# Homo sapiens MEPCE, 7SK snRNA methylphosphate capping enzyme (entries 1 to 217 of 653)

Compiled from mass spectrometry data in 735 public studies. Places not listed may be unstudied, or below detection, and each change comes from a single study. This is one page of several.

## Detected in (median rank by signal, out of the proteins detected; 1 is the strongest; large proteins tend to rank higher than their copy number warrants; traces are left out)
  HCCLM3 cells [rank 690 of 5800 (1 study)]
  EBC-1 cells [rank 760 of 7100 (1 study)]
  Flp-In T-REx 293 cells [rank 1000 of 8300 (1 study)]
  D283 Med cells [rank 1200 of 9600 (1 study)]
  GSC456 glioblastoma stem cells [rank 990 of 7000 (1 study)]
  1321N1 cells [rank 1300 of 11000 (1 study)]
  lymphoma cell lines [rank 1300 of 9100 (1 study)]
  diffuse intrinsic pontine glioma cells [rank 730 of 2600 (1 study)]
  HLE-B3 cells [rank 1000 of 4600 (1 study)]
  TEX cells [rank 1200 of 6800 (1 study)]
  SK-BR-3 cells [rank 1200 of 5700 (2 studies, 740 to 1600)]
  MCF7 and T47D cells [rank 1400 of 7400 (1 study)]
  Panc 10.05 cells [rank 1200 of 5500 (1 study)]
  MEL202 R625G-DEG cells [rank 1500 of 7900 (1 study)]
  iPSC-derived retinal pigment epithelium [rank 1500 of 7600 (1 study)]
  LS180 cells [rank 1800 of 11000 (1 study)]
  NB4 cells [rank 1300 of 6000 (1 study)]
  KMS-34 cells [rank 1200 of 4700 (1 study)]
  skin tumor [rank 1400 of 6500 (1 study)]
  1BR3-hTERT cells [rank 1500 of 7400 (1 study)]
  H460 cells [rank 1500 of 6500 (1 study)]
  NALM-6 cells [rank 1700 of 8100 (1 study)]
  OE33 cells [rank 1300 of 4600 (2 studies, 860 to 1700)]
  VCaP cells [rank 1500 of 6300 (2 studies, 1200 to 1800)]
  KBM-7 cells [rank 1700 of 7500 (1 study)]
  prostate tumor orthograft (Homo sapiens with Mus musculus) [rank 1100 of 3000 (1 study)]
  Hep3B2.1-7 cells [rank 1600 of 6600 (1 study)]
  NCI-H660 cells [rank 1900 of 9500 (1 study)]
  Ramos cells [rank 1500 of 5500 (4 studies, 690 to 2300)]
  KM12 cells [rank 1500 of 5500 (2 studies, 1300 to 1700)]
  SW480 cells [rank 1700 of 6700 (8 studies, middle half 1200 to 1900)]
  LX-2 cells [rank 1800 of 7300 (2 studies, 1200 to 2300)]
  K562 cells [rank 1600 of 6200 (20 studies, middle half 1300 to 2300)]
  MD55A3 cells [rank 1800 of 7700 (1 study)]
  Kasumi-1 cells [rank 1400 of 4500 (3 studies, 1300 to 1500)]
  glioma stem cells [rank 1900 of 8500 (2 studies, 1800 to 2000)]
  NCI-H929 cells [rank 2000 of 8500 (1 study)]
  skeletal muscle fibers [rank 1200 of 3200 (1 study)]
  UT-7 cells [rank 1600 of 5900 (1 study)]
  RC-K8 cells [rank 1900 of 7800 (1 study)]
  fibroblasts (Homo sapiens with Human betaherpesvirus 5) [rank 1800 of 6900 (1 study)]
  HPAC cells [rank 1700 of 6100 (1 study)]
  HT-1080 cells [rank 2000 of 8200 (3 studies, 1900 to 2400)]
  Ewing sarcoma cells [rank 1900 of 7300 (1 study)]
  BT-20 cells [rank 2000 of 8100 (1 study)]
  prostate cancer organoids [rank 1800 of 7100 (1 study)]
  OCI-AML2 cells [rank 1600 of 5200 (2 studies, 1300 to 1900)]
  epithelial cells [rank 1200 of 2900 (1 study)]
  PLB-985 cells [rank 1700 of 5900 (1 study)]
  22Rv1 cells [rank 1600 of 5200 (7 studies, 820 to 3600)]
  RKO cells [rank 1600 of 5200 (9 studies, middle half 1500 to 1700)]
  CD8+ T cells [rank 1200 of 2900 (1 study)]
  MCF-7 cells [rank 1700 of 5900 (23 studies, middle half 1400 to 2400)]
  Merkel cell carcinoma xenograft tumor (Homo sapiens with Mus musculus) [rank 2400 of 11000 (1 study)]
  HL-60 cells [rank 1700 of 5700 (3 studies, 1500 to 2100)]
  tumor [rank 1800 of 6200 (1 study)]
  prostate cancer cells [rank 2300 of 9600 (1 study)]
  cervical squamous cell carcinoma cells [rank 1900 of 6300 (1 study)]
  embryoid bodies [rank 2000 of 7200 (1 study)]
  fibroblasts (Homo sapiens with Murine respirovirus) [rank 2000 of 7300 (1 study)]
  RS4;11 cells [rank 1800 of 5800 (1 study)]
  LNCaP AI cells [rank 2000 of 6700 (1 study)]
  OCI-AML3 cells [rank 1600 of 4300 (3 studies, 940 to 2000)]
  NB1 cells [rank 2200 of 8300 (2 studies, 1800 to 2600)]
  KM12C cells [rank 2000 of 6800 (1 study)]
  KM12SM cells [rank 2000 of 6700 (1 study)]
  HEK293 cells [rank 2000 of 6800 (37 studies, middle half 1600 to 2900)]
  SK-MEL-28 cells [rank 2100 of 7000 (2 studies, 2000 to 2100)]
  colon organoids [rank 2100 of 7500 (1 study)]
  EA.hy926 cells [rank 2200 of 7900 (2 studies, 1800 to 2600)]
  HFFF-TERT fibroblasts (Homo sapiens with human cytomegalovirus) [rank 1900 of 5800 (1 study)]
  JeKo-1 cells [rank 1800 of 5500 (1 study)]
  OVCAR-3 cells [rank 2300 of 8700 (2 studies, 2000 to 2600)]
  ML-2 cells [rank 1900 of 5800 (1 study)]
  fibroblasts [rank 2100 of 7300 (3 studies, 2100 to 2900)]
  HEL cells [rank 1800 of 5500 (1 study)]
  Flp-In 293 cells [rank 2200 of 7700 (1 study)]
  SNU-423 cells [rank 2000 of 6600 (1 study)]
  iPSC-derived cardiomyocytes [rank 2300 of 8600 (2 studies, 1400 to 3200)]
  mobilized peripheral blood CD34+ cells [rank 2300 of 8300 (1 study)]
  CD34+ hematopoietic stem/progenitor cells [rank 2100 of 7000 (1 study)]
  NCI-H292 cells [rank 2000 of 6000 (1 study)]
  imBMEP-A cells [rank 1500 of 3500 (1 study)]
  THP-1 cells (Homo sapiens with Semliki Forest virus) [rank 1800 of 4900 (1 study)]
  neurons [rank 1900 of 5800 (1 study)]
  naive pluripotent stem cells [rank 1700 of 4300 (1 study)]
  double-positive cells [rank 1900 of 5800 (1 study)]
  SCaBER cells [rank 1900 of 5400 (1 study)]
  cultured breast cell line [rank 2100 of 6900 (1 study)]
  CaOV3 cells [rank 1800 of 5000 (1 study)]
  leukemic stem/progenitor cells [rank 2300 of 7800 (1 study)]
  MOLT-4 cells [rank 1900 of 5600 (2 studies, 1400 to 2500)]
  MOLM-13 cells [rank 2300 of 7600 (2 studies, 2000 to 2500)]
  U-87 MG cells [rank 2300 of 7900 (2 studies, 2200 to 2500)]
  BT-549 cells [rank 2000 of 5900 (4 studies, 920 to 3200)]
  HEK293 Flp-In cells [rank 2400 of 8400 (1 study)]
  HT-29 cells [rank 2200 of 7100 (6 studies, 730 to 3200)]
  OVSAHO cells [rank 1900 of 5000 (1 study)]
  A-498 cells [rank 2300 of 7400 (1 study)]
  MV4-11 cells [rank 2100 of 6300 (6 studies, 1100 to 3300)]
  LP-1 cells [rank 2400 of 8100 (1 study)]
  giant cell tumor of bone cells [rank 2200 of 7000 (1 study)]
  Mono-Mac-6 cells [rank 2100 of 6000 (1 study)]
  NCI-H23 cells [rank 2000 of 5400 (2 studies, 1400 to 2500)]
  LNCaP cells [rank 2100 of 6400 (4 studies, 1400 to 3000)]
  cultured cancer cells [rank 2400 of 8300 (1 study)]
  N/TERT-1 keratinocytes [rank 2200 of 6900 (1 study)]
  QBI-293 cells [rank 2300 of 7000 (1 study)]
  SCC13 cells [rank 1800 of 4400 (1 study)]
  OPM-2 cells [rank 2400 of 8100 (1 study)]
  T-REx-293 cells [rank 2300 of 7100 (2 studies, 2200 to 2400)]
  T-ALL cells [rank 2300 of 7500 (1 study)]
  HEK293T cells [rank 2000 of 5500 (41 studies, middle half 1700 to 2500)]
  cancer cell lines [rank 2300 of 6900 (2 studies, 1500 to 3000)]
  H441 cells [rank 2400 of 7600 (3 studies, 1000 to 3000)]
  Jurkat cells [rank 2300 of 6800 (11 studies, middle half 2200 to 2700)]
  EOL-1 cells [rank 2100 of 5900 (1 study)]
  neuroblastoma cells [rank 1700 of 3800 (1 study)]
  BxPC-3 cells [rank 1600 of 3400 (2 studies)]
  SIG-M5 cells [rank 2100 of 5800 (1 study)]
  KYSE-270 cells [rank 2500 of 8300 (1 study)]
  ME-1 cells [rank 2100 of 5800 (1 study)]
  low-grade serous ovarian carcinoma cell lines [rank 2100 of 5500 (1 study)]
  NCI-H1568 cells [rank 2400 of 7200 (1 study)]
  mesenchymal stem cells [rank 2300 of 6900 (2 studies, 2100 to 2600)]
  H1792 cells [rank 1500 of 2900 (1 study)]
  SH-SY5Y cells [rank 2400 of 7500 (11 studies, middle half 2100 to 3000)]
  HEL92.1.7 cells [rank 2100 of 5800 (1 study)]
  MM6 cells [rank 2200 of 5900 (1 study)]
  A375 cells [rank 2200 of 6000 (13 studies, middle half 2100 to 2300)]
  Ishikawa cells [rank 2100 of 5400 (2 studies, 1800 to 2300)]
  KM12L4a cells [rank 2100 of 5600 (1 study)]
  glioblastoma primary cells [rank 1600 of 3200 (1 study)]
  AC16 cells [rank 2300 of 6500 (2 studies, 2200 to 2400)]
  U1 cells (Homo sapiens with Human immunodeficiency virus 1) [rank 2300 of 6400 (1 study)]
  pancreas [rank 2200 of 6200 (1 study)]
  telencephalic organoids [rank 2200 of 5900 (1 study)]
  WaGa cells (Homo sapiens with Merkel cell polyomavirus) [rank 1800 of 4200 (1 study)]
  U937 cells [rank 2100 of 5400 (6 studies, 1200 to 2700)]
  AsPC-1 cells [rank 2100 of 5300 (2 studies, 1500 to 2700)]
  blastocyst [rank 2200 of 5800 (1 study)]
  SD-1 cells [rank 2200 of 5700 (1 study)]
  hTERT RPE-1 cells [rank 2400 of 7100 (3 studies, 2400 to 3500)]
  SU.86.86 cells [rank 2600 of 7900 (1 study)]
  SW48 cells [rank 1700 of 3400 (1 study)]
  LM2 cells [rank 2500 of 7400 (1 study)]
  MIA PaCa-2 cells [rank 2300 of 6100 (8 studies, middle half 1800 to 3100)]
  trophectoderm-like cells [rank 2700 of 8600 (1 study)]
  BLM cells [rank 2500 of 7700 (1 study)]
  MDA-MB-231-LM2 cells [rank 2200 of 5600 (1 study)]
  A431/CCKBR cells [rank 1700 of 3500 (1 study)]
  PL-21 cells [rank 2200 of 5700 (1 study)]
  U2OS cells [rank 2400 of 6600 (13 studies, middle half 2200 to 3100)]
  RPMI-8226 cells [rank 2300 of 6200 (2 studies, 2100 to 2500)]
  gastric cancer cell lines [rank 2500 of 7500 (1 study)]
  OCI-AML5 cells [rank 2200 of 5900 (1 study)]
  renal proximal tubular epithelial cells (Homo sapiens with BK polyomavirus) [rank 2500 of 7500 (1 study)]
  urothelial cells (Homo sapiens with BK polyomavirus) [rank 2500 of 7500 (1 study)]
  osteosarcoma cells [rank 2500 of 7100 (1 study)]
  HMy2.C1R cells [rank 2600 of 7700 (1 study)]
  medulloblastoma tumor [rank 2700 of 8300 (1 study)]
  induced pluripotent stem cells [rank 2600 of 7800 (12 studies, middle half 2500 to 3200)]
  bone marrow plasma cells [rank 2100 of 4900 (2 studies, 1800 to 2400)]
  SiHa cells (Homo sapiens with Human papillomavirus type 16) [rank 1900 of 3900 (1 study)]
  SKM-1 cells [rank 2300 of 6000 (1 study)]
  B-ALL cells [rank 1300 of 1800 (1 study)]
  SW620 cells [rank 2400 of 6700 (4 studies, 2400 to 2500)]
  Huh7 cells [rank 2600 of 7500 (8 studies, middle half 2100 to 3200)]
  JHOC-5 cells [rank 2500 of 6900 (2 studies, 1900 to 3100)]
  SK-N-BE(2) cells (Homo sapiens with Human alphaherpesvirus 3) [rank 2300 of 5600 (1 study)]
  JJN-3 cells [rank 2800 of 8400 (1 study)]
  fibroblasts (Homo sapiens with human cytomegalovirus) [rank 2500 of 6600 (1 study)]
  lung [rank 3000 of 9800 (2 studies, 2500 to 3500)]
  PANC-1 cells [rank 2600 of 7200 (4 studies, 1400 to 4000)]
  A375R cells [rank 2300 of 5600 (1 study)]
  PC-3 cells [rank 2600 of 7200 (6 studies, 1400 to 3200)]
  urothelial cells [rank 2600 of 7500 (1 study)]
  A549 cells (Homo sapiens with Influenza A virus) [rank 2600 of 7100 (4 studies, 2300 to 3800)]
  HFFF-TERT fibroblasts [rank 2500 of 6900 (2 studies, 2500 to 2600)]
  THP-1 cells [rank 2400 of 5900 (12 studies, middle half 2000 to 2800)]
  breast [rank 2300 of 5900 (1 study)]
  AC16 cells (Homo sapiens with Severe acute respiratory syndrome coronavirus 2) [rank 2000 of 4400 (1 study)]
  A431 cells [rank 2700 of 8000 (2 studies, 2000 to 3500)]
  GP2d cells [rank 2400 of 6200 (1 study)]
  WM239A cells [rank 2600 of 7200 (1 study)]
  ERα-CALUX cells [rank 2100 of 4700 (1 study)]
  LM3 cells [rank 2200 of 5300 (1 study)]
  HK-2 cells [rank 2100 of 4600 (2 studies, 1900 to 2200)]
  colon cancer cells [rank 2400 of 6100 (1 study)]
  NCI-H1975 cells [rank 2300 of 5500 (2 studies, 2100 to 2500)]
  HEK293T cells (Homo sapiens with Severe acute respiratory syndrome coronavirus 2) [rank 2200 of 5200 (1 study)]
  renal proximal tubular epithelial cells [rank 2700 of 7500 (1 study)]
  neural progenitor cells [rank 2600 of 7300 (3 studies, 2000 to 3000)]
  BT-474 cells [rank 2400 of 5800 (4 studies, 2200 to 2600)]
  SUM159PT cells [rank 2300 of 5600 (5 studies, 2000 to 3400)]
  HEK293A cells [rank 2000 of 4400 (1 study)]
  MM.1S cells [rank 2300 of 5600 (8 studies, middle half 1900 to 2500)]
  hESC-derived organoids [rank 2600 of 7200 (1 study)]
  LS174T cells [rank 2100 of 4700 (2 studies, 2100 to 2200)]
  COR-L24 cells [rank 2900 of 8500 (1 study)]
  ovarian tumor [rank 2800 of 8100 (2 studies, 2700 to 2900)]
  NIH:OVCAR-3 cells [rank 2200 of 4900 (1 study)]
  HK-2 cells (Homo sapiens with Severe acute respiratory syndrome coronavirus 2) [rank 2100 of 4300 (1 study)]
  CD4+ CAR-T cells [rank 2200 of 5100 (1 study)]
  MDA-MB-468 cells [rank 2600 of 6700 (3 studies, 2400 to 2900)]
  SK-N-SH cells [rank 1800 of 3300 (1 study)]
  DKFZ-BT66 cells [rank 2400 of 5700 (1 study)]
  HFFF-TERT fibroblasts (Homo sapiens with Vaccinia virus) [rank 2600 of 6900 (2 studies, 2600 to 2700)]
  92-1 cells [rank 1700 of 2900 (1 study)]
  A549 cells (Homo sapiens with Simian adenovirus Y25 with Severe acute respiratory syndrome coronavirus 2) [rank 2500 of 6400 (1 study)]
  KCNR cells [rank 3000 of 8700 (1 study)]
  THP-1 macrophages (Homo sapiens with Vaccinia virus) [rank 2700 of 7200 (1 study)]
  stem cell-derived cerebral organoids [rank 2400 of 5600 (1 study)]
  OMM2.3 cells [rank 1800 of 3300 (1 study)]
  MAST109 cells [rank 3000 of 8700 (1 study)]
  WM-266-4 cells [rank 1600 of 2500 (1 study)]
  VL-17A cells [rank 2500 of 6100 (1 study)]